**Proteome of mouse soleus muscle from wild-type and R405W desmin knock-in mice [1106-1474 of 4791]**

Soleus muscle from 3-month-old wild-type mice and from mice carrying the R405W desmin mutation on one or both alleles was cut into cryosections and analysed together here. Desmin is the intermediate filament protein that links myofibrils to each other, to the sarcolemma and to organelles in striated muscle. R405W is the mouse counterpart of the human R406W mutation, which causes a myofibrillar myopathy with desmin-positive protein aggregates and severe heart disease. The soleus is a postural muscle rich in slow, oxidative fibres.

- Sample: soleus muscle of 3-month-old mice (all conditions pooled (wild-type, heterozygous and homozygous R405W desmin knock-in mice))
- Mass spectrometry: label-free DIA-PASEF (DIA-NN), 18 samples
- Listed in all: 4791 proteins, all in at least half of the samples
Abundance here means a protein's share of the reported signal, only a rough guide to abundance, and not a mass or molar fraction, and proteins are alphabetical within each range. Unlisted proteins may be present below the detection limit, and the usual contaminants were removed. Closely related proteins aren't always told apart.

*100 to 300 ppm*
- Aarsd1 – Alanyl-tRNA editing protein Aarsd1
- Acsl3 – Fatty acid CoA ligase Acsl3
- Actr1b – Beta-centractin
- Acyp1 – Acylphosphatase-1
- Agpat3 – 1-acyl-sn-glycerol-3-phosphate acyltransferase gamma
- Aimp1 – Aminoacyl tRNA synthase complex-interacting multifunctional protein 1
- Aldh1a1 – Aldehyde dehydrogenase 1A1
- Anp32e – Acidic leucine-rich nuclear phosphoprotein 32 family member E
- Armc8 – Armadillo repeat-containing protein 8
- Atp6v1a – V-type proton ATPase catalytic subunit A
- Atp6v1b2 – V-type proton ATPase subunit B, brain isoform
- Bag2 – BAG family molecular chaperone regulator 2
- Cars1 – Cysteine--tRNA ligase, cytoplasmic
- Chmp4b – Charged multivesicular body protein 4b
- Comt – Catechol O-methyltransferase
- Cops4 – COP9 signalosome complex subunit 4
- Crk – Adapter molecule crk
- Csrp1 – Cysteine and glycine-rich protein 1
- Dcaf8 – DDB1- and CUL4-associated factor 8
- Ddost – Dolichyl-diphosphooligosaccharide--protein glycosyltransferase 48 kDa subunit
- Dhdh – Trans-1,2-dihydrobenzene-1,2-diol dehydrogenase
- Dnajb5 – DnaJ homolog subfamily B member 5
- Edf1 – Endothelial differentiation-related factor 1
- Eif1b/Eif1 – Eukaryotic translation initiation factor 1b
- Eif4a2 – Eukaryotic initiation factor 4A-II
- Elob – Elongin-B
- Fabp5 – Fatty acid-binding protein 5
- Fahd2a – Oxaloacetate tautomerase Fahd2a, mitochondrial
- Fam210a – Protein FAM210A
- Fermt2 – Fermitin family homolog 2
- Fgb – Fibrinogen beta chain
- Fsd2 – Fibronectin type III and SPRY domain-containing protein 2
- Gcdh – Glutaryl-CoA dehydrogenase, mitochondrial
- Gfm2 – Ribosome-releasing factor 2, mitochondrial
- Grb14 – Growth factor receptor-bound protein 14
- Hmga1 – High mobility group protein HMG-I/HMG-Y
- Hmgcl – Hydroxymethylglutaryl-CoA lyase, mitochondrial
- Hnrnpa0 – Heterogeneous nuclear ribonucleoprotein A0
- Hnrnpc – Heterogeneous nuclear ribonucleoproteins C1/C2
- Hnrnph2 – Heterogeneous nuclear ribonucleoprotein H2
- Homer1 – Homer protein homolog 1
- Homer2 – Homer protein homolog 2
- Itga7 – Integrin alpha-7
- Klc2 – Kinesin light chain 2
- Lcp1 – Plastin-2
- Ltbp4 – Latent-transforming growth factor beta-binding protein 4
- Map2k3 – Dual specificity mitogen-activated protein kinase kinase 3
- Map2k4 – Dual specificity mitogen-activated protein kinase kinase 4
- Mapk4/Mapk1/Mapk6/… – Mitogen-activated protein kinase 4
- Marcks – Myristoylated alanine-rich C-kinase substrate
- Matr3 – Matrin-3
- Me3 – NADP-dependent malic enzyme, mitochondrial
- Mff – Mitochondrial fission factor
- Mrpl9 – Large ribosomal subunit protein bL9m
- Mrps27 – Small ribosomal subunit protein mS27
- Msi2 – RNA-binding protein Musashi homolog 2
- Naa50 – N-alpha-acetyltransferase 50
- Ndufa3 – NADH dehydrogenase [ubiquinone] 1 alpha subcomplex subunit 3
- Nono – Non-POU domain-containing octamer-binding protein
- Oplah – 5-oxoprolinase
- Pabpc1 – Polyadenylate-binding protein 1
- Pacsin2 – Protein kinase C and casein kinase substrate in neurons protein 2
- Paics – Bifunctional phosphoribosylaminoimidazole carboxylase/phosphoribosylaminoimidazole succinocarboxamide synthetase
- Palmd – Palmdelphin
- Pfkfb1 – 6-phosphofructo-2-kinase/fructose-2,6-bisphosphatase 1
- Phykpl – 5-phosphohydroxy-L-lysine phospho-lyase
- Pls3 – Plastin-3
- Prrc1 – Protein PRRC1
- Pter – N-acetyltaurine hydrolase
- Rab2a/Rab2b – Ras-related protein Rab-2A
- Rac2/Rac3/Rac1 – Ras-related C3 botulinum toxin substrate 2
- Rbbp4/Rbbp7 – Histone-binding protein RBBP4
- Rbm3 – RNA-binding protein 3
- Rpl35a – Large ribosomal subunit protein eL33
- Rpl36a – Large ribosomal subunit protein eL42
- Rps2 – Small ribosomal subunit protein uS5
- Sec22b – Vesicle-trafficking protein SEC22b
- Septin7/Septin10/Septin14 – Septin-7
- Set – Protein SET
- Slc2a4 – Solute carrier family 2, facilitated glucose transporter member 4
- Spryd4 – SPRY domain-containing protein 4
- Srsf3 – Serine/arginine-rich splicing factor 3
- Sun2 – SUN domain-containing protein 2
- Svil – Supervillin
- Tollip – Toll-interacting protein
- Tomm34 – Mitochondrial import receptor subunit TOM34
- Tomm70 – Mitochondrial import receptor subunit TOM70
- Tpd52l2 – Tumor protein D54
- Tubb4a – Tubulin beta-4A chain
- Vps4a – Vacuolar protein sorting-associated protein 4A

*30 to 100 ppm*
- Abce1 – ATP-binding cassette sub-family E member 1
- Abcf1 – ATP-binding cassette sub-family F member 1
- Abcf2 – ATP-binding cassette sub-family F member 2
- Acox1 – Peroxisomal acyl-coenzyme A oxidase 1
- Acp6 – Lysophosphatidic acid phosphatase type 6
- Acsl6 – Long-chain-fatty-acid--CoA ligase 6
- Actl6a – Actin-like protein 6A
- Actr1a – Alpha-centractin
- Actr2 – Actin-related protein 2
- Adprh – ADP-ribosylhydrolase ARH1
- Akr1e2 – 1,5-anhydro-D-fructose reductase
- Alpl – Alkaline phosphatase, tissue-nonspecific isozyme
- Ampd3 – AMP deaminase 3
- Anpep – Aminopeptidase N
- Ap2a2 – AP-2 complex subunit alpha-2
- Ap2b1/Ap1b1 – AP-2 complex subunit beta
- Apeh – Acylamino-acid-releasing enzyme
- Apoe – Apolipoprotein E
- Arcn1 – Coatomer subunit delta
- Arhgdib – Rho GDP-dissociation inhibitor 2
- Arih1 – E3 ubiquitin-protein ligase ARIH1
- Arl1 – ADP-ribosylation factor-like protein 1
- Armt1 – Damage-control phosphatase ARMT1
- Atp6v1g1 – V-type proton ATPase subunit G 1
- Bpnt1 – 3'(2'),5'-bisphosphate nucleotidase 1
- Bpnt2 – Golgi-resident adenosine 3',5'-bisphosphate 3'-phosphatase
- Capg – Macrophage-capping protein
- Caprin1 – Caprin-1
- Cav2 – Caveolin-2
- Cavin3 – Caveolae-associated protein 3
- Cbr4 – 3-oxoacyl-[acyl-carrier-protein] reductase
- Ccpg1 – Cell cycle progression protein 1
- Cd151 – CD151 antigen
- Cdc37 – Hsp90 co-chaperone Cdc37
- Cdk5 – Cyclin-dependent kinase 5
- CEFIP – Cardiac-enriched FHL2-interacting protein
- Chmp3 – Charged multivesicular body protein 3
- Chp1 – Calcineurin B homologous protein 1
- Clic1 – Chloride intracellular channel protein 1
- Clic5 – Chloride intracellular channel protein 5
- Cluh – Clustered mitochondria protein homolog
- Col2a1 – Collagen alpha-1(II) chain
- Commd1 – COMM domain-containing protein 1
- Comp – Cartilage oligomeric matrix protein
- Copb2 – Coatomer subunit beta'
- Coq3 – Ubiquinone biosynthesis O-methyltransferase, mitochondrial
- Cp – Ceruloplasmin
- Cpne3 – Copine-3
- Cpped1 – Serine/threonine-protein phosphatase CPPED1
- Crkl – Crk-like protein
- Cul4a – Cullin-4A
- Cul5 – Cullin-5
- Cyb5a – Cytochrome b5
- Cygb – Cytoglobin
- Dbnl – Drebrin-like protein
- Dctn1 – Dynactin subunit 1
- Denr – Density-regulated protein
- Dffa – DNA fragmentation factor subunit alpha
- Dhodh – Dihydroorotate dehydrogenase (quinone), mitochondrial
- Dhrs11 – Dehydrogenase/reductase SDR family member 11
- Dhrs7 – Dehydrogenase/reductase SDR family member 7
- Dhrs7c – Dehydrogenase/reductase SDR family member 7C
- Dnajc11 – DnaJ homolog subfamily C member 11
- Dnm2/Dnm3 – Dynamin-2
- Dtna – Dystrobrevin alpha
- Dusp3 – Dual specificity protein phosphatase 3
- Dync1li2 – Cytoplasmic dynein 1 light intermediate chain 2
- Ecpas – Proteasome adapter and scaffold protein ECM29
- Efhd2 – EF-hand domain-containing protein D2
- Ehbp1 – EH domain-binding protein 1
- Ehbp1l1 – EH domain-binding protein 1-like protein 1
- Eif1ax/Eif1a – Eukaryotic translation initiation factor 1A, X-chromosomal
- Eif3f – Eukaryotic translation initiation factor 3 subunit F
- Eif3h – Eukaryotic translation initiation factor 3 subunit H
- Eif3i – Eukaryotic translation initiation factor 3 subunit I
- Eif3j1/Eif3j2 – Eukaryotic translation initiation factor 3 subunit J-A
- Eif4a3 – Eukaryotic initiation factor 4A-III
- Eif4g2 – Eukaryotic translation initiation factor 4 gamma 2
- Elavl1 – ELAV-like protein 1
- Emc2 – ER membrane protein complex subunit 2
- Emc3 – ER membrane protein complex subunit 3
- Enpp4 – Bis(5'-adenosyl)-triphosphatase enpp4
- Entpd1 – Ectonucleoside triphosphate diphosphohydrolase 1
- Esyt1 – Extended synaptotagmin-1
- Esyt2 – Extended synaptotagmin-2
- Etf1 – Eukaryotic peptide chain release factor subunit 1
- Ewsr1 – RNA-binding protein EWS
- F13a1 – Coagulation factor XIII A chain
- Fahd1 – Oxaloacetate tautomerase FAHD1, mitochondrial
- Farsa – Phenylalanine--tRNA ligase alpha subunit
- Fbl – rRNA 2'-O-methyltransferase fibrillarin
- Fbp2 – Fructose-1,6-bisphosphatase isozyme 2
- Fkbp4 – Peptidyl-prolyl cis-trans isomerase FKBP4
- Flnb – Filamin-B
- Flot1 – Flotillin-1
- Ftl1 – Ferritin light chain 1
- G3bp2 – Ras GTPase-activating protein-binding protein 2
- Galt – Galactose-1-phosphate uridylyltransferase
- Gda – Guanine deaminase
- Gfm1 – Elongation factor G, mitochondrial
- Ggct – Gamma-glutamylcyclotransferase
- Gls – Glutaminase kidney isoform, mitochondrial
- Gna13 – Guanine nucleotide-binding protein subunit alpha-13
- Gng12 – Guanine nucleotide-binding protein G(I)/G(S)/G(O) subunit gamma-12
- Gnpda1 – Glucosamine-6-phosphate deaminase 1
- Gpc1 – Glypican-1
- Gps1 – COP9 signalosome complex subunit 1
- Grb2 – Growth factor receptor-bound protein 2
- Gspt1 – Eukaryotic peptide chain release factor GTP-binding subunit ERF3A
- Gstm7 – Glutathione S-transferase Mu 7
- Hdac2 – Histone deacetylase 2
- Hectd1 – E3 ubiquitin-protein ligase HECTD1
- Hmgb2 – High mobility group protein B2
- Hnrnpul2 – Heterogeneous nuclear ribonucleoprotein U-like protein 2
- Hp1bp3 – Heterochromatin protein 1-binding protein 3
- Hrg – Histidine-rich glycoprotein
- Iars1 – Isoleucine--tRNA ligase, cytoplasmic
- Igbp1 – Immunoglobulin-binding protein 1
- Impa2 – Inositol monophosphatase 2
- Inmt – Indolethylamine N-methyltransferase
- Iqgap1 – Ras GTPase-activating-like protein IQGAP1
- Itih2 – Inter-alpha-trypsin inhibitor heavy chain H2
- Kars1 – Lysine--tRNA ligase
- Kctd12/Kctd16 – BTB/POZ domain-containing protein KCTD12
- Khdrbs1 – KH domain-containing, RNA-binding, signal transduction-associated protein 1
- Klhl31 – Kelch-like protein 31
- L2hgdh – L-2-hydroxyglutarate dehydrogenase, mitochondrial
- Lama4 – Laminin subunit alpha-4
- Lnpep – Leucyl-cystinyl aminopeptidase
- Lrrc47 – Leucine-rich repeat-containing protein 47
- Lztfl1 – Leucine zipper transcription factor-like protein 1
- Map1lc3b/Map1lc3a – Microtubule-associated protein 1 light chain 3 beta
- Map2k2 – Dual specificity mitogen-activated protein kinase kinase 2
- Mapkapk2 – MAP kinase-activated protein kinase 2
- Mapre1 – Microtubule-associated protein RP/EB family member 1
- Metap2 – Methionine aminopeptidase 2
- Mgll – Monoglyceride lipase
- Mlip – Muscular LMNA-interacting protein
- Mlycd – Malonyl-CoA decarboxylase, mitochondrial
- Mmaa – Methylmalonic aciduria type A homolog, mitochondrial
- Mrc1 – Macrophage mannose receptor 1
- Mrpl11 – Large ribosomal subunit protein uL11m
- Mrpl21 – Large ribosomal subunit protein bL21m
- Mrpl23 – Large ribosomal subunit protein uL23m
- Mrpl40 – Large ribosomal subunit protein mL40
- Mrpl41 – Large ribosomal subunit protein mL41
- Mrpl46 – Large ribosomal subunit protein mL46
- Mrpl47 – Large ribosomal subunit protein uL29m
- Mrpl58 – Large ribosomal subunit protein mL62
- Mrps10 – Small ribosomal subunit protein uS10m
- Mrps22 – Small ribosomal subunit protein mS22
- Mrps31 – Small ribosomal subunit protein mS31
- Mrrf – Ribosome-recycling factor, mitochondrial
- Msra – Mitochondrial peptide methionine sulfoxide reductase
- Mtdh – Protein LYRIC
- Mtres1 – Mitochondrial transcription rescue factor 1
- Mtx2 – Metaxin-2
- Myg1 – MYG1 exonuclease
- Nap1l1 – Nucleosome assembly protein 1-like 1
- Napa – Alpha-soluble NSF attachment protein
- Ndufab1 – Acyl carrier protein, mitochondrial
- Ndufaf4 – NADH dehydrogenase [ubiquinone] 1 alpha subcomplex assembly factor 4
- Ndufv3 – NADH dehydrogenase [ubiquinone] flavoprotein 3, mitochondrial
- Nek7 – Serine/threonine-protein kinase Nek7
- Nfs1 – Cysteine desulfurase
- Nherf2 – Na(+)/H(+) exchange regulatory cofactor NHE-RF2
- Nid2 – Nidogen-2
- Nln – Neurolysin, mitochondrial
- Npepl1 – Probable aminopeptidase NPEPL1
- Nsf – Vesicle-fusing ATPase
- Nt5c2 – Cytosolic purine 5'-nucleotidase
- Ntmt1 – N-terminal Xaa-Pro-Lys N-methyltransferase 1
- Nup85 – Nuclear pore complex protein Nup85
- Nxn – Nucleoredoxin
- Otud6b – Deubiquitinase OTUD6B
- Oxsm – 3-oxoacyl-[acyl-carrier-protein] synthase, mitochondrial
- Palld – Palladin
- Pank4 – 4'-phosphopantetheine phosphatase
- Pcyox1 – Prenylcysteine oxidase 1
- Pcyt1a – Choline-phosphate cytidylyltransferase A
- Pcyt2 – Ethanolamine-phosphate cytidylyltransferase
- Pdap1 – 28 kDa heat- and acid-stable phosphoprotein
- Pdcd5 – Programmed cell death protein 5
- Pepd – Xaa-Pro dipeptidase
- Pex14 – Peroxisomal membrane protein PEX14
- Pfkp – ATP-dependent 6-phosphofructokinase, platelet type
- Pgam1 – Phosphoglycerate mutase 1
- Phka1 – Phosphorylase b kinase regulatory subunit alpha, skeletal muscle isoform
- Phkg1 – Phosphorylase b kinase gamma catalytic chain, skeletal muscle/heart isoform
- Phospho1 – Phosphoethanolamine/phosphocholine phosphatase
- Pitrm1 – Presequence protease, mitochondrial
- Pnp – Purine nucleoside phosphorylase
- Polb – DNA polymerase beta
- Ppid – Peptidyl-prolyl cis-trans isomerase D
- Ppme1 – Protein phosphatase methylesterase 1
- Ppp1cc – Serine/threonine-protein phosphatase PP1-gamma catalytic subunit
- Ppp2r5a – Serine/threonine-protein phosphatase 2A 56 kDa regulatory subunit alpha isoform
- Prkab2 – 5'-AMP-activated protein kinase subunit beta-2
- Prkag1 – 5'-AMP-activated protein kinase subunit gamma-1
- Prkcsh – Glucosidase 2 subunit beta
- Psmb7 – Proteasome subunit beta type-7
- Psmd4 – 26S proteasome non-ATPase regulatory subunit 4
- Psmd9 – 26S proteasome non-ATPase regulatory subunit 9
- Psme1 – Proteasome activator complex subunit 1
- Ptges3l – Putative protein PTGES3L
- Ptms – Parathymosin
- Qars1 – Glutamine--tRNA ligase
- Rab10 – Ras-related protein Rab-10
- Rab12 – Ras-related protein Rab-12
- Rab5a – Ras-related protein Rab-5A
- Rad23b/Rad23a – UV excision repair protein RAD23 homolog B
- Rb1cc1 – RB1-inducible coiled-coil protein 1
- Rbm8a – RNA-binding protein 8A
- Rcn2 – Reticulocalbin-2
- Rilp – Rab-interacting lysosomal protein
- Rpl11 – Large ribosomal subunit protein uL5
- Rpl18a – Large ribosomal subunit protein eL20
- Rpl30 – Large ribosomal subunit protein eL30
- Rpn1 – Dolichyl-diphosphooligosaccharide--protein glycosyltransferase subunit 1
- Rragc – Ras-related GTP-binding protein C
- Rras – Ras-related protein R-Ras
- Rrbp1 – Ribosome-binding protein 1
- RTRAF – RNA transcription, translation and transport factor protein
- Ruvbl1 – RuvB-like 1
- Sacm1l – Phosphatidylinositol-3-phosphatase SAC1
- Samhd1 – Deoxynucleoside triphosphate triphosphohydrolase SAMHD1
- Sarnp – SAP domain-containing ribonucleoprotein
- Scp2 – Sterol carrier protein 2
- Sec11a – Signal peptidase complex catalytic subunit SEC11A
- Sec23a – Protein transport protein Sec23A
- Septin2 – Septin-2
- Serhl – Serine hydrolase-like protein
- Serpinf1 – Pigment epithelium-derived factor
- Setd7 – Histone-lysine N-methyltransferase SETD7
- Sgcb – Beta-sarcoglycan
- Sh3bgrl3 – SH3 domain-binding glutamic acid-rich-like protein 3
- Shmt2 – Serine hydroxymethyltransferase, mitochondrial
- Skp1 – S-phase kinase-associated protein 1
- Slc4a1 – Band 3 anion transport protein
- Snrpn/Snrpb – Small nuclear ribonucleoprotein-associated protein N
- Snx3 – Sorting nexin-3
- Sord – Sorbitol dehydrogenase
- Spcs2 – Signal peptidase complex subunit 2
- Sqstm1 – Sequestosome-1
- Srp14 – Signal recognition particle 14 kDa protein
- Srprb – Signal recognition particle receptor subunit beta
- Ssr1 – Translocon-associated protein subunit alpha
- Ssr4 – Translocon-associated protein subunit delta
- Strn3 – Striatin-3
- Stx7 – Syntaxin-7
- Sugt1 – Protein SGT1 homolog
- Tacc2 – Transforming acidic coiled-coil-containing protein 2
- Taco1 – Translational activator of cytochrome c oxidase 1
- Tardbp – TAR DNA-binding protein 43
- Tars1 – Threonine--tRNA ligase 1, cytoplasmic
- Tefm – Transcription elongation factor, mitochondrial
- Tfrc – Transferrin receptor protein 1
- Timm50 – Mitochondrial import inner membrane translocase subunit TIM50
- Tmed9 – Transmembrane emp24 domain-containing protein 9
- Tmem11 – Transmembrane protein 11, mitochondrial
- Tns2 – Tensin-2
- Tomm22 – Mitochondrial import receptor subunit TOM22 homolog
- Tomm40 – Mitochondrial import receptor subunit TOM40 homolog
- Trim28 – Transcription intermediary factor 1-beta
- Trim35 – E3 ubiquitin-protein ligase TRIM35
- Tubb6/Tubb3 – Tubulin beta-6 chain
- Twf2/Twf1 – Twinfilin-2
- Txn2 – Thioredoxin, mitochondrial
- Uap1l1 – UDP-N-acetylhexosamine pyrophosphorylase-like protein 1
- Ubac1 – Ubiquitin-associated domain-containing protein 1
- Ube3a – Ubiquitin-protein ligase E3A
- Uchl1 – Ubiquitin carboxyl-terminal hydrolase isozyme L1
- Uggt1 – UDP-glucose:glycoprotein glucosyltransferase 1
- Uqcc1 – Ubiquinol-cytochrome c reductase complex assembly factor 1
- Usp15 – Ubiquitin carboxyl-terminal hydrolase 15
- Usp2 – Ubiquitin carboxyl-terminal hydrolase 2
- Vps26a – Vacuolar protein sorting-associated protein 26A
- Vwa1 – von Willebrand factor A domain-containing protein 1
- Xirp2 – Xin actin-binding repeat-containing protein 2